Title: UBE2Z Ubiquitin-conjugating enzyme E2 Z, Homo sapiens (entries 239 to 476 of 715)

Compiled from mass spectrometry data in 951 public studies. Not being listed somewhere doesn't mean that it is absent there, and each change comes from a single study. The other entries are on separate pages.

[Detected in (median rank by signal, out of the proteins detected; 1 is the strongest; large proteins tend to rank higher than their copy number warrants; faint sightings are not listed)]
- iPSC-derived dopaminergic neurons  #2600 of 8800 (1 study)
- A549 cells (Homo sapiens with Influenza B virus)  #2000 of 5300 (1 study)
- LN-18 cells  #1300 of 2300 (1 study)
- dermal microvascular endothelial cells  #2300 of 6700 (2 studies, 1400 to 3100)
- HFF-1 cells (Homo sapiens with Monkeypox virus)  #1500 of 3000 (1 study)
- JSQ-3 cells  #1600 of 3300 (1 study)
- MCF10A cells  #2200 of 6300 (7 studies, 1600 to 4100)
- breast tumor  #2300 of 6700 (1 study)
- HUVEC-CS cells  #2100 of 5900 (1 study)
- QH cells  #1700 of 3500 (1 study)
- brain microvascular endothelial cells  #1900 of 4900 (5 studies, 1400 to 2200)
- cerebral cortex  #2100 of 5500 (4 studies, 1400 to 2800)
- KM12L4a cells  #2100 of 5600 (1 study)
- HBEC3-KT cells  #1900 of 4600 (1 study)
- MelJuSo cells  #2000 of 5000 (2 studies)
- Ishikawa cells  #2000 of 5400 (2 studies, 2000 to 2100)
- LS1034 cells  #2500 of 7900 (1 study)
- OKF6/TERT1 cells  #1800 of 4100 (1 study)
- Caki-2 cells  #1600 of 3300 (1 study)
- neuroblastoma cells  #1700 of 3800 (1 study)
- liver metastasis  #2400 of 7000 (1 study)
- WM-266-4 cells  #1400 of 2500 (1 study)
- AGS cells  #2100 of 5300 (3 studies, 1400 to 2300)
- colorectal tumor  #2400 of 7000 (2 studies, 2100 to 2700)
- NB1 cells  #2600 of 8300 (2 studies, 2200 to 3000)
- cancer cell lines  #2400 of 6900 (2 studies, 2200 to 2600)
- iPSC-derived cardioids  #1900 of 4600 (1 study)
- WM239A cells  #2400 of 7200 (1 study)
- umbilical vein endothelial cells  #2100 of 5600 (4 studies, 1000 to 2900)
- white matter  #2100 of 5200 (2 studies, 1900 to 2200)
- A375 cells  #2200 of 5900 (14 studies, middle half 1700 to 2500)
- HaCaT cells  #2000 of 4900 (6 studies, 1200 to 3000)
- SW1990 cells  #2400 of 7000 (1 study)
- HFFF-TERT fibroblasts (Homo sapiens with Human betaherpesvirus 5)  #2400 of 7000 (2 studies, 2100 to 2800)
- endothelial cells  #1900 of 4300 (1 study)
- cerebral organoids  #2200 of 5700 (6 studies, 1600 to 3200)
- iPSC-derived neurons  #2400 of 6900 (5 studies, 1200 to 5300)
- enteroids  #2300 of 6300 (1 study)
- T2 cells  #2000 of 4700 (1 study)
- olfactory neuroepithelial cells  #1600 of 2900 (1 study)
- HepG2 cells  #2300 of 6400 (18 studies, middle half 1700 to 2800)
- JJN-3 cells  #2700 of 8400 (1 study)
- retina  #1900 of 4100 (2 studies, 360 to 3400)
- trophoblast stem cells  #2100 of 5200 (2 studies, 1900 to 2300)
- semen  #1200 of 1800 (1 study)
- BT40 cells  #2000 of 4600 (1 study)
- Panc 10.05 cells  #2200 of 5500 (1 study)
- SeAx cells  #1700 of 3500 (1 study)
- SK-N-SH cells (Homo sapiens with West Nile virus)  #1700 of 3200 (1 study)
- Ramos cells  #2400 of 6600 (3 studies, 1200 to 2500)
- midbrain organoids  #2300 of 6300 (1 study)
- 22Rv1 cells  #2100 of 5200 (7 studies, 460 to 3600)
- THP-1 macrophages  #2200 of 5500 (6 studies, 2000 to 3900)
- hippocampus  #2000 of 4800 (3 studies, 1400 to 2700)
- prostate cancer cells  #2700 of 8400 (2 studies, 2300 to 3100)
- SK-N-SH cells (Homo sapiens with Japanese encephalitis virus)  #1700 of 3200 (1 study)
- H9 embryonic stem cells  #2000 of 4600 (1 study)
- osteosarcoma cells  #2500 of 7100 (1 study)
- A549-ACE2 cells (Homo sapiens with Severe acute respiratory syndrome coronavirus 2)  #2200 of 5700 (3 studies, 1700 to 2700)
- pancreatic tumor  #2700 of 8200 (2 studies, 2500 to 2900)
- CD4+CCR6+ T cells  #2100 of 5000 (1 study)
- dentate gyrus  #2100 of 4900 (1 study)
- THP-1 cells  #2300 of 5900 (12 studies, middle half 1900 to 2600)
- K029A cells  #2400 of 6600 (1 study)
- UMRC-2 cells  #1500 of 2400 (1 study)
- HPAF-II cells  #1900 of 3800 (2 studies, 1800 to 1900)
- RKO cells  #2300 of 5900 (7 studies, 1800 to 3300)
- RD cells  #2600 of 7700 (2 studies, 2100 to 3200)
- Caki-1 cells  #1800 of 3400 (1 study)
- carotid atherosclerotic plaque  #2000 of 4400 (1 study)
- HEK293A cells  #2000 of 4400 (1 study)
- cartilage chondrocytes  #1700 of 3100 (1 study)
- umbilical cord blood  #1400 of 2200 (1 study)
- BJ fibroblasts  #1500 of 2500 (1 study)
- leukemic stem/progenitor cells  #2700 of 7800 (1 study)
- stem cell-derived cerebral organoids  #2300 of 5600 (1 study)
- lung adenocarcinoma cells  #2600 of 7100 (2 studies, 1700 to 3500)
- temporal cortex  #2100 of 4800 (2 studies, 1800 to 2400)
- frontal cortex  #2000 of 4100 (3 studies, 1400 to 2300)
- NALM-6 cells  #2800 of 8100 (1 study)
- IMR-32 cells  #1700 of 3200 (1 study)
- double-positive cells  #2300 of 5800 (1 study)
- cholangiocytes  #2600 of 7500 (1 study)
- induced hepatocytes  #2300 of 5900 (1 study)
- foreskin fibroblasts  #1700 of 3000 (3 studies, 1600 to 2300)
- fibroblasts (Homo sapiens with Human betaherpesvirus 5)  #2600 of 6900 (1 study)
- sperm  #2200 of 5000 (4 studies, 1800 to 2800)
- THP-1 cells (Homo sapiens with Mycobacterium marinum)  #1700 of 3100 (1 study)
- bone marrow leukemic blasts  #1400 of 2200 (1 study)
- stem cell-derived cardiomyocyte aggregates  #1900 of 4000 (1 study)
- NCI-H660 cells  #3000 of 9500 (1 study)
- RPTEC/TERT1 cells  #1800 of 3300 (2 studies, 1500 to 2000)
- Ewing sarcoma xenograft tumors (Homo sapiens with Mus musculus)  #2300 of 5600 (1 study)
- iPSC-derived astrocytes  #2600 of 6800 (4 studies, 1300 to 4300)
- cytotrophoblast progenitor cells  #1700 of 2900 (1 study)
- microglia  #2600 of 7200 (1 study)
- jejunal enterocytes  #2400 of 6200 (1 study)
- Mono-Mac-6 cells  #2400 of 6000 (1 study)
- ACHN cells  #1800 of 3400 (1 study)
- Capan-2 cells  #1500 of 2400 (3 studies, 1500 to 1800)
- brainstem  #2000 of 4000 (1 study)
- CD8+ T cells  #1700 of 2900 (1 study)
- iPS cells  #2700 of 7100 (2 studies, 2600 to 2800)
- differentiated neural progenitor cells  #2400 of 5900 (1 study)
- HPDE cells  #1600 of 2500 (1 study)
- cerebellum  #1900 of 3700 (4 studies, 1800 to 2600)
- 786-O cells  #1500 of 2200 (1 study)
- hESC-derived organoids  #2700 of 7200 (1 study)
- BxPC-3 cells  #1500 of 2400 (1 study)
- pancreas  #2500 of 6400 (3 studies, 2400 to 3900)
- HFF-1 cells (Homo sapiens with Human betaherpesvirus 5)  #2300 of 5100 (1 study)
- gastric cancer cell lines  #2800 of 7500 (1 study)
- ECRF24 cells  #1800 of 3300 (1 study)
- H1688 cells  #1500 of 2200 (1 study)
- HFF-1 cells  #2200 of 4700 (4 studies, 1700 to 2700)
- HSMM-C3 cells  #2100 of 4100 (1 study)
- substantia nigra  #2300 of 5000 (2 studies, 1400 to 3100)
- OCI-AML2 cells  #2300 of 5200 (2 studies, 1800 to 2800)
- RCC4 cells  #2600 of 6300 (1 study)
- H226 cells  #1800 of 3100 (1 study)
- HFFF-TERT fibroblasts (Homo sapiens with human cytomegalovirus)  #2400 of 5800 (1 study)
- Hep3B2.1-7 cells  #2600 of 6600 (1 study)
- MKL-1 cells (Homo sapiens with Merkel cell polyomavirus)  #2000 of 3900 (1 study)
- trophectoderm stem cells  #1800 of 3000 (1 study)
- PSN1 cells  #3000 of 8900 (1 study)
- coronary artery smooth muscle cells  #1900 of 3600 (2 studies, 1900 to 2000)
- dermal lymphatic endothelial cells  #2200 of 4600 (1 study)
- Hs 766T cells  #1700 of 2700 (1 study)
- myoblasts (Homo sapiens with Zika virus)  #1900 of 3300 (1 study)
- HEK293T cells  #2500 of 5800 (32 studies, middle half 2100 to 2700)
- internal thoracic artery endothelial cells  #1800 of 3000 (1 study)
- A549-ACE2 cells  #2500 of 5700 (3 studies, 1600 to 2700)
- iPSC-derived cortical neurons  #2400 of 5500 (2 studies, 2200 to 2600)
- SK-N-SH cells  #1900 of 3300 (1 study)
- SD-1 cells  #2500 of 5700 (1 study)
- glioblastoma cells  #2800 of 7200 (3 studies, 1900 to 3200)
- NCI-H2030 cells  #2400 of 5600 (2 studies, 2000 to 2900)
- OE33 cells  #2200 of 4600 (2 studies, 2200 to 2300)
- iPSC-derived cardiomyocytes  #2600 of 6200 (5 studies, 1800 to 3600)
- BeWo b30 cells  #1900 of 3400 (1 study)
- colorectal cancer organoids  #2600 of 6300 (2 studies, 2100 to 3100)
- lentoid bodies  #3100 of 8700 (1 study)
- NCI-H292 cells  #2600 of 6000 (1 study)
- MEG-01 cells  #2800 of 7300 (2 studies, 2300 to 3400)
- pancreatic cancer cell lines  #2000 of 3500 (1 study)
- 143B cells  #2200 of 4500 (1 study)
- HCCLM3 cells  #2600 of 5800 (1 study)
- conventional CD4+ T cells  #1800 of 3000 (1 study)
- brain  #2300 of 4700 (3 studies, 2200 to 2400)
- skin  #2400 of 5200 (3 studies, 1500 to 2800)
- D283 Med cells  #3300 of 9600 (1 study)
- diffuse intrinsic pontine glioma cells  #2100 of 3800 (1 study)
- regulatory T cells  #1900 of 3100 (1 study)
- hippocampal graft (Homo sapiens with Mus musculus)  #3000 of 7600 (1 study)
- peripheral blood mononuclear cells  #2700 of 6300 (3 studies, 2600 to 2900)
- bone marrow plasma cells  #2400 of 4900 (2 studies, 2100 to 2700)
- CD4+ CAR-T cells  #2400 of 5100 (1 study)
- RPE1 cells  #2100 of 3800 (4 studies, 1800 to 2500)
- iPSC-derived endothelial cells  #2800 of 6700 (1 study)
- bone marrow mesenchymal progenitor cells  #2000 of 3500 (1 study)
- liver sinusoidal endothelial cells  #2800 of 6800 (1 study)
- head and neck squamous cell carcinoma tumor  #3300 of 9200 (1 study)
- iPSC-derived cardiomyocyte differentiation culture  #2300 of 4400 (1 study)
- ovarian clear cell carcinoma cells  #2700 of 6100 (1 study)
- myoblasts  #2000 of 3400 (1 study)
- fibroblasts (Homo sapiens with human cytomegalovirus)  #2800 of 6600 (1 study)
- SK-N-BE(2) cells  #2800 of 6600 (2 studies, 2700 to 2800)
- SCC61 cells  #2000 of 3300 (1 study)
- jejunal mucosa  #2700 of 6400 (1 study)
- iPSC-derived macrophages  #2500 of 5300 (3 studies, 2000 to 3400)
- neural stem cells  #3200 of 8400 (2 studies, 2400 to 3900)
- pancreatic cancer cells  #2900 of 7000 (2 studies, 2600 to 3200)
- dorsolateral prefrontal cortex  #1800 of 2800 (1 study)
- MM6 cells  #2700 of 5900 (1 study)
- left ventricle  #2700 of 6200 (3 studies, 2200 to 2900)
- CD34+ hematopoietic stem/progenitor cells  #2900 of 7000 (1 study)
- HLE-B3 cells  #2400 of 4600 (1 study)
- hepatocytes  #2300 of 4500 (1 study)
- RERF-LC-KJ cells  #2000 of 3300 (1 study)
- blood neutrophils  #2300 of 4300 (4 studies, 2000 to 2800)
- H4 cells  #2500 of 5100 (1 study)
- temporal artery  #2300 of 4200 (1 study)
- blood  #2000 of 3400 (1 study)
- BE(2)-C cells  #2600 of 5400 (2 studies, 2400 to 2800)
- MV4-11 cells  #2900 of 6700 (5 studies, 2500 to 4000)
- exocrine pancreas parenchyma  #2700 of 5900 (1 study)
- CHME3 cells  #2200 of 3800 (1 study)
- THP-1 cells (Homo sapiens with Semliki Forest virus)  #2500 of 4900 (1 study)
- SUM159PT cells  #2600 of 5600 (5 studies, 1500 to 3400)
- CD3+ T cells  #2000 of 3100 (1 study)
- telencephalic organoids  #2700 of 5900 (1 study)
- pericytes (Homo sapiens with Human immunodeficiency virus 1 with Severe acute respiratory syndrome coronavirus 2)  #2900 of 6500 (1 study)
- T-REx-293 cells  #3000 of 7100 (2 studies, 2600 to 3400)
- imBMEP-A cells  #2100 of 3500 (1 study)
- primary hepatocytes  #2600 of 5400 (2 studies, 2300 to 2900)
- OCI-AML3 cells  #2600 of 5100 (2 studies, 2500 to 2600)
- stratum corneum  #2100 of 3500 (1 study)
- SK-N-BE(2) cells (Homo sapiens with Human alphaherpesvirus 3)  #2700 of 5600 (1 study)
- induced regulatory T cells  #2100 of 3500 (1 study)
- transplanted colon organoids  #3000 of 6700 (1 study)
- hepatic stellate cells  #2900 of 6400 (1 study)
- OV81.2 cells  #3100 of 7200 (1 study)
- MM.1S cells  #2900 of 6400 (6 studies, 1800 to 3300)
- Huh7 cells (Homo sapiens with Severe acute respiratory syndrome coronavirus 2)  #2800 of 5900 (2 studies, 2000 to 3500)
- embryoid bodies  #3100 of 7200 (1 study)
- femoral artery  #2200 of 3600 (1 study)
- SNU-C5 cells (Homo sapiens with Escherichia coli)  #3500 of 9100 (1 study)
- pericytes (Homo sapiens with Severe acute respiratory syndrome coronavirus 2)  #2900 of 6500 (1 study)
- TEX cells  #3000 of 6800 (1 study)
- SET-2 cells  #2800 of 5900 (1 study)
- choroid plexus organoids  #2900 of 6300 (1 study)
- LGG275 astrocytoma cells  #2700 of 5300 (1 study)
- AsPC-1 cells  #2700 of 5300 (2 studies, 2000 to 3400)
- RPMI-8226 cells  #2900 of 6200 (2 studies, 2500 to 3300)
- synovial membrane  #3100 of 7000 (1 study)
- embryonic stem cells  #3300 of 8100 (4 studies, 1400 to 4100)
- 92-1 cells  #2000 of 2900 (1 study)
- bone marrow mesenchymal stem cells  #2300 of 4000 (3 studies, 780 to 2400)
- DLD-1 cells  #2500 of 4600 (7 studies, 1700 to 2800)
- K562 cells  #3000 of 6500 (18 studies, middle half 2800 to 3400)
- MEL202 R625G-DEG cells  #3300 of 7900 (1 study)
- SIG-M5 cells  #2800 of 5800 (1 study)
- AML blasts  #2800 of 5800 (2 studies, 2400 to 3300)
- cortical organoids  #2600 of 4900 (3 studies, 2500 to 3700)
- tumor pericytes  #2800 of 5600 (1 study)
- urothelial tumoroids  #2300 of 3800 (1 study)
- HepAD38 cells  #2500 of 4400 (1 study)
- SW48 cells  #2200 of 3400 (1 study)
- iPSC-derived podocytes  #2200 of 3400 (1 study)
- right atrium  #2700 of 5200 (2 studies, 2200 to 3200)
- HaCaT cells (Homo sapiens with Human alphaherpesvirus 1)  #2800 of 5800 (1 study)
- tumor  #3000 of 6200 (1 study)
- exocrine pancreas  #2900 of 5800 (2 studies, 2700 to 3000)
- VCaP cells  #3000 of 6300 (2 studies, 2600 to 3300)
- RS4;11 cells  #2900 of 5800 (1 study)
- hepatic progenitor cells  #2200 of 3400 (1 study)
- dental pulp stem cells  #2500 of 4400 (1 study)
- SNU-C5 cells  #3400 of 8000 (1 study)